Title: ITGB6 (Integrin beta-6), Homo sapiens

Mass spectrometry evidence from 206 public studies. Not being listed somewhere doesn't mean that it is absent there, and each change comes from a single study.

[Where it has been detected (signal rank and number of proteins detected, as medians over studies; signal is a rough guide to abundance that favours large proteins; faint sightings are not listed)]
• HFF-1 cells | rank 170 of 6500 (2 studies, 66 to 280)
• LPS141 cells | rank 220 of 6600 (1 study)
• iPSC-derived astrocytes | rank 250 of 6900 (2 studies, 140 to 360)
• EGI-1 cells | rank 360 of 5800 (1 study)
• CuFi-5 cells | rank 290 of 3700 (1 study)
• keratinocytes | rank 360 of 4100 (6 studies, 180 to 1500)
• A549-ACE2 cells (Homo sapiens with Severe acute respiratory syndrome coronavirus 2) | rank 450 of 5700 (1 study)
• SCC-25 cells | rank 360 of 3300 (1 study)
• N/TERT-1 keratinocytes | rank 560 of 6900 (1 study)
• amnion | rank 320 of 2100 (1 study)
• A549-ACE2 cells | rank 520 of 5700 (1 study)
• A549-ACE2 cells (Homo sapiens with Severe acute respiratory syndrome-related coronavirus) | rank 540 of 5700 (1 study)
• organotypic epidermis | rank 590 of 6700 (1 study)
• breast tumor | rank 470 of 4100 (3 studies, 310 to 1300)
• colon goblet cells | rank 620 of 6800 (1 study)
• luminal progenitor cells | rank 580 of 5800 (1 study)
• urothelial cells | rank 670 of 7500 (1 study)
• urothelial cells (Homo sapiens with BK polyomavirus) | rank 720 of 7500 (1 study)
• EBC-1 cells | rank 610 of 5000 (2 studies, 530 to 690)
• intracellular in epithelial cells (Pseudomonas aeruginosa with Homo sapiens) | rank 590 of 4200 (1 study)
• H441 cells | rank 840 of 7700 (2 studies, 780 to 890)
• limbal epithelial stem cells | rank 650 of 4100 (1 study)
• colorectal cancer organoid cells | rank 700 of 4700 (2 studies, 510 to 900)
• patient-derived tumoroids | rank 890 of 6600 (1 study)
• transplanted colon organoids | rank 790 of 4700 (1 study)
• HepaRG cells | rank 560 of 2400 (1 study)
• RT-112 cells | rank 660 of 2600 (1 study)
• iPSC-derived endothelial cells | rank 1100 of 6700 (1 study)
• myocardium | rank 730 of 2800 (1 study)
• colon organoids | rank 1000 of 5400 (2 studies, 720 to 1300)
• pancreatic tumor epithelium | rank 790 of 3200 (1 study)
• mammary xenograft tumor (Homo sapiens with Mus musculus) | rank 1300 of 8300 (1 study)
• SU.86.86 cells | rank 1300 of 7900 (1 study)
• A431 cells | rank 1200 of 6200 (2 studies, 510 to 1800)
• MCF10A cells | rank 1000 of 4900 (6 studies, 320 to 3900)
• feces | rank 380 of 610 (1 study)
• U-87 MG cells | rank 1300 of 7400 (1 study)
• BT-20 cells | rank 1200 of 6000 (2 studies, 980 to 1500)
• HBEC3-KT cells | rank 1100 of 4600 (1 study)
• Capan-2 cells | rank 820 of 2400 (3 studies, 740 to 1500)
• low-grade serous ovarian carcinoma cell lines | rank 1200 of 5500 (1 study)
• head and neck squamous cell carcinoma tumor | rank 1600 of 9200 (1 study)
• skin organoid epidermis | rank 1400 of 7100 (1 study)
• lung | rank 1200 of 5300 (6 studies, 440 to 4800)
• ERα-CALUX cells | rank 1200 of 4700 (1 study)
• pancreas | rank 1400 of 6200 (1 study)
• SKOV3-IP1 cells | rank 1400 of 6300 (1 study)
• soleus muscle | rank 1100 of 3600 (1 study)
• bronchial epithelial cells (Homo sapiens with Severe acute respiratory syndrome coronavirus 2) | rank 1400 of 5400 (1 study)
• bronchial epithelial cells (Homo sapiens with Severe acute respiratory syndrome-related coronavirus) | rank 1400 of 5400 (1 study)
• GAMG cells | rank 1700 of 7400 (1 study)
• BEAS-2B cells | rank 1000 of 2600 (1 study)
• NCI-H1568 cells | rank 1700 of 7200 (1 study)
• TT cells | rank 1800 of 8100 (1 study)
• CFPAC-1 cells | rank 980 of 2300 (1 study)
• HCC1937 cells | rank 1300 of 4100 (1 study)
• hepatocyte-like cells | rank 1200 of 3300 (1 study)
• VM-Cub-1 cells | rank 1000 of 2400 (1 study)
• colorectal tumor | rank 1800 of 7000 (2 studies, 1700 to 1900)
• N/TERT keratinocytes | rank 1500 of 4700 (1 study)
• LS1034 cells | rank 2000 of 7900 (1 study)
• bronchial epithelial cells | rank 1300 of 3700 (3 studies, 600 to 1400)
• HPAF-II cells | rank 1400 of 3800 (2 studies, 950 to 1800)
• epidermis of skin equivalent | rank 1300 of 3700 (1 study)
• intestinal organoid monolayers (Homo sapiens with microbial community) | rank 1800 of 6300 (1 study)
• GP2d cells | rank 1900 of 6700 (1 study)
• bile duct | rank 1600 of 4600 (1 study)
• MKN45 cells | rank 1200 of 2400 (1 study)
• epidermis | rank 1000 of 1900 (1 study)
• HSC-6 cells | rank 1400 of 3200 (1 study)
• pancreatic tumor | rank 1800 of 5100 (4 studies, 1000 to 3100)
• epidermal keratinocytes | rank 1400 of 3400 (2 studies, 1100 to 1800)
• HPAC cells | rank 1600 of 4300 (2 studies, 1300 to 2000)
• gastric cancer cell lines | rank 2200 of 7500 (1 study)
• lymphoma cell lines | rank 2400 of 9100 (1 study)
• kidney | rank 1400 of 3200 (3 studies, 800 to 3500)
• KYSE-270 cells | rank 2300 of 8300 (1 study)
• induced hepatocytes | rank 2000 of 5900 (1 study)
• kidney tubular epithelial cells | rank 2500 of 9200 (1 study)
• lentoid bodies | rank 2400 of 8700 (1 study)
• BeWo b30 cells | rank 1700 of 4000 (1 study)
• H460 cells | rank 2200 of 6500 (1 study)
• jejunal enteroids | rank 2200 of 6700 (1 study)
• alveolar type 2 epithelial cells | rank 1400 of 2600 (1 study)
• HaCaT cells | rank 2200 of 6600 (3 studies, 2200 to 3600)
• MDA-MB-415 cells | rank 1900 of 4000 (1 study)
• Calu-3 cells | rank 2600 of 7400 (2 studies, 1900 to 3300)
• OVCAR-3 cells | rank 1400 of 2100 (1 study)
• hematopoietic stem cells | rank 1800 of 3500 (1 study)
• HPDE cells | rank 1500 of 2500 (1 study)
• urothelial tumor cells | rank 1900 of 3700 (1 study)
• SCaBER cells | rank 2300 of 5400 (1 study)
• Calu-3 cells (Homo sapiens with Severe acute respiratory syndrome coronavirus 2) | rank 2700 of 7400 (4 studies, 1000 to 3300)
• ovarian tumor | rank 2600 of 7300 (3 studies, 2100 to 5300)
• lung tumor | rank 2000 of 4100 (2 studies, 2000 to 2100)
• heart | rank 1700 of 2800 (1 study)
• imBMEP-A cells | rank 1900 of 3500 (1 study)
• muscle-tendon tissue | rank 1800 of 3000 (1 study)
• OKF6/TERT1 cells | rank 2100 of 4100 (1 study)
• HGEK-16 gingival keratinocytes (Homo sapiens with Aggregatibacter actinomycetemcomitans) | rank 1900 of 3300 (1 study)
• iPSC-derived myoblasts | rank 2500 of 5700 (1 study)
• renal proximal tubular epithelial cells | rank 2900 of 7500 (1 study)
• pancreatic cancer cell lines | rank 2000 of 3500 (1 study)
• urothelial tumoroids | rank 2100 of 3800 (1 study)
• metastatic pancreatic ductal adenocarcinoma tumor | rank 2900 of 7000 (1 study)
• SW1990 cells | rank 2900 of 7000 (1 study)
• Ishikawa cells | rank 2200 of 3900 (1 study)
• renal proximal tubular epithelial cells (Homo sapiens with BK polyomavirus) | rank 3100 of 7500 (1 study)
• HGEK-16 gingival keratinocytes (Homo sapiens with Aggregatibacter aphrophilus with Aggregatibacter actinomycetemcomitans) | rank 2100 of 3300 (1 study)
• T cells | rank 2600 of 5100 (1 study)
• HGEK-16 gingival keratinocytes (Homo sapiens with Aggregatibacter aphrophilus) | rank 2100 of 3300 (1 study)
• urinary bladder | rank 2500 of 4600 (1 study)
• kidney cortex | rank 2500 of 4600 (2 studies, 1600 to 3500)
• OE19 cells | rank 2100 of 3200 (1 study)
• HGEK-16 gingival keratinocytes | rank 2100 of 3100 (1 study)
• pancreatic duct-like organoids | rank 2700 of 5200 (2 studies)
• thyroid gland | rank 2400 of 4000 (1 study)
• enteroids | rank 3000 of 6300 (1 study)
• skin tumor | rank 3100 of 6500 (1 study)
• intestinal epithelial cell monolayers | rank 2900 of 5500 (1 study)
• PANC-1 cells | rank 3000 of 5900 (1 study)
• oral squamous cell carcinoma | rank 2800 of 4600 (1 study)
• COR-L24 cells | rank 3800 of 8500 (1 study)
• nasal epithelium ALI culture (Homo sapiens with Severe acute respiratory syndrome coronavirus 2) | rank 2700 of 4300 (1 study)
• cultured cancer cells | rank 3900 of 8300 (1 study)
• tumor | rank 3300 of 6200 (1 study)
• embryonic stem cells | rank 3600 of 7200 (1 study)
• HaCaT cells (Homo sapiens with Human alphaherpesvirus 1) | rank 3500 of 6600 (1 study)
• MDA-MB-468 cells | rank 3500 of 6700 (3 studies, 1800 to 4700)
• A375 cells | rank 4200 of 9000 (1 study)
• jejunal mucosa | rank 3500 of 6400 (1 study)
• OECM-1 cells | rank 3600 of 6700 (1 study)
• nasal epithelium ALI culture | rank 2900 of 4300 (1 study)
• memory T cells | rank 3300 of 5500 (1 study)
• Caco-2 cells (Homo sapiens with Severe acute respiratory syndrome coronavirus 2) | rank 4000 of 7400 (1 study)
• colon mucosa | rank 3300 of 4900 (1 study)
• Caco-2 cells | rank 3800 of 6300 (2 studies, 3600 to 3900)
• embryoid bodies | rank 4500 of 8900 (1 study)
• AsPC-1 cells | rank 3900 of 6700 (1 study)
• cultured breast cell line | rank 4100 of 6900 (1 study)
• pancreatic stroma | rank 3700 of 5300 (1 study)
• jejunal enterocytes | rank 4000 of 6200 (1 study)
• breast | rank 4400 of 7300 (1 study)
• SK-MEL-2 cells | rank 4300 of 6600 (1 study)
• placenta barrier model | rank 4400 of 7000 (1 study)
• kidney tubulointerstitium | rank 4700 of 6800 (1 study)
• LS180 cells | rank 6600 of 11000 (1 study)
• foreskin fibroblasts | rank 6000 of 9000 (1 study)
• SK-MEL-28 cells | rank 7100 of 11000 (1 study)

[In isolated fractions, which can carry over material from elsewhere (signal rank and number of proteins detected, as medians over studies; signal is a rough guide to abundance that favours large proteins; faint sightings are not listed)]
• N/TERT keratinocytes, cell surface | rank 23 of 2800 (1 study)
• kidney organoids, cell surface | rank 16 of 350 (1 study)
• MIA PaCa-2 cells, cell surface | rank 36 of 1300 (1 study)
• pancreatic stellate cells, cell surface | rank 53 of 1800 (1 study)
• pancreatic cancer cell lines, cell surface | rank 87 of 3600 (1 study)
• HaCaT cells, cell surface | rank 70 of 1100 (1 study)
• COLO 205 cells, extracellular vesicles | rank 120 of 2100 (1 study)
• MCF10A cells, extracellular vesicles | rank 180 of 2100 (1 study)
• RL95-2 cells, extracellular vesicles | rank 160 of 1400 (1 study)
• DOK cells, migrasomes | rank 220 of 2300 (1 study)
• keratinocytes, culture medium | rank 200 of 1200 (1 study)
• cardiac progenitor cells, extracellular vesicles | rank 200 of 880 (1 study)
• 16HBE14o- cells, extracellular vesicles | rank 270 of 1200 (1 study)
• amniotic fluid, extracellular vesicles | rank 480 of 3400 (3 studies, 350 to 920)
• SK-OV-3 cells, extracellular vesicles | rank 310 of 1200 (1 study)
• 16HBE14o- cells, microvesicles (Homo sapiens with Mycobacteroides abscessus) | rank 650 of 4500 (1 study)
• pancreatic cancer cell lines, culture medium | rank 420 of 1800 (1 study)
• HT-29 cells, extracellular vesicles | rank 490 of 2300 (1 study)
• 16HBE14o- cells, microvesicles | rank 670 of 3800 (1 study)
• LAPC-4 cells, extracellular vesicles | rank 840 of 5600 (1 study)
• cerebral cortex, microvessels | rank 900 of 6100 (1 study)
• MCF-7 cells, extracellular vesicles | rank 570 of 2000 (1 study)

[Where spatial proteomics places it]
• plasma membrane | MRC-5 cells, fibroblasts, HFFF2 cells, HCC827 cells, SGBS preadipocytes, CFBE41o- cells

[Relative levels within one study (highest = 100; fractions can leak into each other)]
• upper aerodigestive tract cancer cell lines 100, urinary tract cancer cells 57, esophagus cancer cell lines 39, biliary tract cancer cell lines 27, down to central nervous system cancer cell lines 6
• HCC70 cells 100, HCC1937 cells 36, HCC1954 cells 34, MCF7 cells 17, down to LCC2 cells 11
• BT-20 cells 100, HCC38 cells 50, HCC1419 cells 18, SUM149PT cells 12, down to MDA-MB-157 cells 7
• HCC2157 cells 100, HCC1937 cells 76, MDA-MB-468 cells 65, SUM185PE cells 55, down to MDA-MB-453 cells 32
• foreskin fibroblasts 100, embryoid bodies 51, embryonic stem cells 4
• SU.86.86 cells 100, TT cells 57, KYSE-270 cells 38, COR-L24 cells 17
• A431 cells 100, MCF7 cells 65
• HPAC cells 100, SW1990 cells 49, PANC-1 cells 43, AsPC-1 cells 27, down to MIA PaCa-2 cells 3
• GIN8 cells 100, astrocytes 92, GIN31 cells 71, GIN28 cells 38
• GIN8 cells membranes 100, astrocytes membranes 66, GIN31 cells membranes 59, GIN28 cells membranes 44
• fractions of DiFi cells: extracellular vesicles 100, heavy extracellular vesicles 14
• fractions of MDA-MB-231 cells: large extracellular vesicles 100, motile vesicles 59

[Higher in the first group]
• primary human alveolar type 2 epithelial cells cultured in decellularized human lung slices (newly synthesized proteins) | TGF-β1 (2 ng/ml, days 7-13) vs untreated, both at day 13 | 6.9-fold (n=4)
• embryoid bodies differentiated from human H9 embryonic stem cells vs human H9 embryonic stem cells | embryoid body differentiation vs undifferentiated stem cells | 1.4-fold (n=3)
• embryoid bodies differentiated from human HS980 embryonic stem cells vs human HS980 embryonic stem cells | embryoid body differentiation vs undifferentiated stem cells | 10-fold (n=3)
• human HaCaT keratinocyte cell pellets | IL-1β vs vehicle control | 1.7-fold (n=5)
• human HEK293 cells | FLAG-UPF3A overexpression vs wild type | quantified only in UPF3A overexpression (n=4)
• induced hepatocytes differentiated from human iPSCs in culture vs human induced pluripotent stem cells | induced hepatocytes vs iPSCs, both control | quantified only in iHep control (n=5)
• human iPSC-derived endothelial cells vs human induced pluripotent stem cells | iPSC-derived endothelial cells (day 21) vs undifferentiated iPSCs | 3.8-fold (n=3)
• human induced pluripotent stem cells differentiated into keratinocytes in culture | day 17 of differentiation vs day 0 | 2.1-fold (n=5)
• human Ff-I01 iPSCs differentiated into hepatocyte-like cells in 2D culture | day 9 of differentiation vs day 0 iPSCs | 1.7-fold (n=3)
• human Ff-I01 iPSCs differentiated into hepatocyte-like cells in 2D culture | day 11 of differentiation vs day 0 iPSCs | 2.1-fold (n=3)
• human Ff-I01 iPSCs differentiated into hepatocyte-like cells in 2D culture | day 13 of differentiation vs day 0 iPSCs | 2.8-fold (n=3)
• human Ff-I01 iPSCs differentiated into hepatocyte-like cells in 2D culture | day 17 of differentiation vs day 0 iPSCs | 5.4-fold (n=2)
• human Ff-I01 iPSCs differentiated into hepatocyte-like cells in 2D culture | day 21 of differentiation vs day 0 iPSCs | 3.6-fold (n=3)
• iPSC-derived kidney organoids at day 25 of differentiation | hypoxia (1% O2, 48 h) then 5-day normoxic recovery vs normoxia at day 25 | 2-fold (n=4)
• human MCF10A cells | TGF-β1 (10 days) vs untreated | 1.7-fold (n=2)
• human MCF-7 breast cancer cells | FGF2 (24 h) vs control | 3.1-fold (n=3)
• human MCF-7 breast cancer cells | FGF4 (24 h) vs control | 3-fold (n=3)
• human MCF7 breast cancer cells | fulvestrant (15 days) vs untreated | quantified only in fulvestrant (n=3)
• human NCI-H1975 lung carcinoma cells | TGF-beta (24 h) vs unstimulated | quantified only in H1975 TGF-beta (n=3)
• human OVCAR3 ovarian cancer cells | wheldone (1 µM, 24 h) vs DMSO | 2.1-fold (n=3)
• human induced pluripotent stem cell-derived retinal pigment epithelium monolayers | 48 h after enzymatic dissociation vs undissociated monolayer | 1.8-fold (n=3)
• human RPE1 cells arrested in G1 with palbociclib | enlarged cells vs contact-inhibited cells, both in palbociclib for 6 days | 1.3-fold (n=3)
• human SH-SY5Y neuroblastoma cells | FT671 vs DMSO, undifferentiated | 1.9-fold (n=3)
• human SW1222 colorectal cancer cells | hypoxia vs normoxia, both at pH 7.4 | 2.3-fold (n=3)
• human SW1222 colorectal cancer cells | hypoxia vs normoxia, both at pH 6.4 | 3.5-fold (n=3)
• human SW1222 colorectal cancer cells | acidic pH 6.4 vs pH 7.4, both in hypoxia | 1.9-fold (n=3)

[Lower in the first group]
• human 22Rv1 prostate cancer cells vs human RWPE-1 benign prostate epithelial cells | 22Rv1 prostate cancer cells vs benign RWPE-1 cells, both in MEM | quantified only in RWPE-1 MEM (n=3)
• high-abundance-protein-depleted serum from adult humans | COVID-19 patients vs healthy controls | 1.5-fold (n=7)
• human Calu-3 cells | SARS-CoV-2 infection (24 h) vs mock | 1.8-fold (n=3)
• human Calu-3 lung adenocarcinoma cells | alpha variant SARS-CoV-2 (7 days) vs not infected | 1.3-fold (n=3)
• human HCC827 lung adenocarcinoma cells | gefitinib-resistant HCC827/GR vs parental HCC827 | 5-fold (n=3)
• immature hepatocytes (day 16 of differentiation) derived from human embryonic stem cells | HNF4A DNA-binding domain deletion vs wild type, at day 16 | 2.3-fold (n=4)
• human imBMEP-A immortalized bone marrow erythroid progenitor cells | day 7 vs day 0 of differentiation | 3.6-fold (n=8)
• human JeKo-1 mantle cell lymphoma cells with CRISPR activation | RNF19B activation vs non-targeting control, both after CTL019 CAR-T cells | 1.5-fold (n=3)
• human LNCaP prostate cancer cells vs human RWPE-1 benign prostate epithelial cells | LNCaP prostate cancer cells vs benign RWPE-1 cells, both in MEM | quantified only in RWPE-1 MEM (n=3)
• lung tissue of non-small cell lung cancer patients | lung tumor vs normal tumor-adjacent tissue | 1.6-fold (n=25)
• early-stage non-small cell lung cancer tumours | squamous cell carcinoma vs adenocarcinoma | 1.3-fold (n=32)
• early-stage non-small cell lung cancer tumours | large cell neuroendocrine carcinoma vs adenocarcinoma | 2-fold (n=10)
• human MOLM-14 acute myeloid leukemia cells | 100 nM crenolanib vs DMSO control | 1.5-fold (n=3)
• human NCI-H660 cells | compound T (48 h) vs DMSO | quantified only in H660 DMSO (n=3)
• human PC3 prostate cancer cells vs human RWPE-1 benign prostate epithelial cells | PC3 prostate cancer cells vs benign RWPE-1 cells, both in MEM | quantified only in RWPE-1 MEM (n=3)
• human RPE1 cells arrested in G1 with palbociclib | palbociclib alone (enlarged) vs palbociclib plus Torin1 for 6 days | 1.4-fold (n=3)
• human RWPE-1 benign prostate epithelial cells | KSFM vs MEM culture medium in RWPE-1 cells | 3.4-fold (n=3)
• human U251 glioblastoma cells under continuous temozolomide treatment | temozolomide for 6 days vs untreated | 2.3-fold (n=5)
• human U251 glioblastoma cells under continuous temozolomide treatment | temozolomide for 10 days vs untreated | 2.5-fold (n=5)

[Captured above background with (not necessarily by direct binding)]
• streptavidin pull-downs from human 16HBE bronchial epithelial cells | CAR-BirA BioID vs control construct | quantified only in CAR-BirA (n=4)
• avidin pull-downs from cultured human epithelial cells surface-labelled on ice | furan-biotin BF with NBS oxidation vs DMSO only | quantified only in BF + NBS (n=3)
• avidin pull-downs from cultured human epithelial cells surface-labelled on ice | furan-biotin BF6 with NBS oxidation vs DMSO only | quantified only in BF6 + NBS (n=3)
• cell surface of human 293T cells | biotinylated glycoproteins vs non-biotinylated background, parental cells | 140-fold (n=4)
• cell surface of human 293T cells | biotinylated glycoproteins vs non-biotinylated background, TECPR2 mutant cells | 200-fold (n=4)
• streptavidin pull-downs of newly synthesized extracellular matrix proteins from human NCI-H358 lung carcinoma cells grown in decellularized rat lung scaffolds | Ac4GalNAz-labelled pull-down vs vehicle (DMSO) pull-down | 3-fold (n=3)
• streptavidin pull-downs of newly synthesized extracellular matrix proteins from human NCI-H358 lung carcinoma cell tumoroids | Ac4GalNAz-labelled pull-down vs vehicle (DMSO) pull-down | 4.3-fold (n=4)
• NeutrAvidin pull-downs from polarized human T84 cell monolayers on transwell inserts | basolateral biotinylated pull-down vs non-biotinylated background | 7.3-fold (n=4)

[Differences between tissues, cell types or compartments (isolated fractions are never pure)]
• Homo sapiens CD4+ T cells | membrane/organelle fraction vs cytosol, resting cells | 2.1-fold higher (n=3)
• cortical brain tissue of healthy adult humans | isolated cerebral vessels vs bulk cortical tissue | 19-fold higher (n=4)
• Homo sapiens | cultured fibroblasts vs cultured keratinocytes | 2.6-fold higher (n=5)
• conditioned medium of human DiFi colorectal cancer cells grown in a 3D hollow-fiber bioreactor | non-vesicular fraction vs small EVs | quantified only in Small EVs (n=4)
• Homo sapiens | foreskin fibroblasts vs HS980 embryonic stem cells | 20-fold higher (n=3)
• Homo sapiens | PC3 vs 22RV1 cells, both vehicle controls in full medium | 3.4-fold higher (n=2)
• Homo sapiens | SCC-25 cells vs HSC-6 cells | 5.8-fold higher (n=3)
• human SW620 colorectal cancer cells | small extracellular vesicles vs cell lysate | quantified only in SW620 sEV (n=3)